== MGAM2, Probable maltase-glucoamylase 2 in Homo sapiens ==

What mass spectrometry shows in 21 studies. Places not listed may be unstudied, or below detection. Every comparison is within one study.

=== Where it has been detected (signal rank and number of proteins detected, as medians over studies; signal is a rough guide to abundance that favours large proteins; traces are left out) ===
feces  #160 of 610 (1 study)
patient-derived tumoroids  #860 of 6600 (1 study)
intestine  #860 of 2200 (1 study)
KM12C cells  #1800 of 6800 (1 study)
KM12L4a cells  #1900 of 5600 (1 study)
jejunal mucosa  #2000 of 6400 (1 study)
colon goblet cells  #2200 of 6800 (1 study)
choroid plexus organoids  #2100 of 6300 (1 study)
intestinal organoid monolayers (Homo sapiens with microbial community)  #2200 of 6300 (1 study)
jejunal enterocytes  #2400 of 6200 (1 study)
SW1463 cells  #3000 of 8600 (1 study)
KM12 cells  #2700 of 5500 (2 studies, 2500 to 2900)
KM12SM cells  #3100 of 6700 (1 study)
colon organoids  #2900 of 5400 (2 studies, 1400 to 4300)
jejunal enteroids  #3200 of 6700 (1 study)
Calu-3 cells (Homo sapiens with Severe acute respiratory syndrome coronavirus 2)  #3200 of 5800 (2 studies, 2700 to 3600)
transplanted colon organoids  #4200 of 6700 (1 study)
MIA PaCa-2 cells  #4900 of 8600 (1 study)
gastric cancer cell lines  #4700 of 7500 (1 study)

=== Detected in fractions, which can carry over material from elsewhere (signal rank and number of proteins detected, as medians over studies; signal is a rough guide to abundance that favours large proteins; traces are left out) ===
amniotic fluid, extracellular vesicles  #250 of 3400 (3 studies, 14 to 360)

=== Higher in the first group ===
differentiated cells vs stem cells — differentiated epithelial cells of human colon organoids grown in vitro vs stem cells of human colon organoids grown in vitro — 1.5x (n=3)
apical-out suspension culture vs Matrigel culture, both in differentiation medium for 6 days — human jejunal enteroids derived from adult stem cells — 5.7x (n=4)

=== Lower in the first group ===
term vs second trimester gestation — extracellular vesicles isolated from human amniotic fluid — 3.6x (n=6)
SARS-CoV-2 infection (24 h) vs mock — human Calu-3 cells — 1.4x (n=3)
ancestral SARS-CoV-2 (3 days) vs UV-inactivated ancestral virus — human Calu-3 lung adenocarcinoma cells — 1.3x (n=3)
ancestral SARS-CoV-2 (3 days) vs not infected — human Calu-3 lung adenocarcinoma cells — 1.4x (n=3)
alpha variant SARS-CoV-2 (3 days) vs not infected — human Calu-3 lung adenocarcinoma cells — 1.5x (n=3)
ancestral SARS-CoV-2 (7 days) vs UV-inactivated ancestral virus — human Calu-3 lung adenocarcinoma cells — 1.5x (n=3); this study has 2 more such comparisons
ischemia-reperfusion stage 2 vs normal tissue — human intestine tissue — 3x (n=3)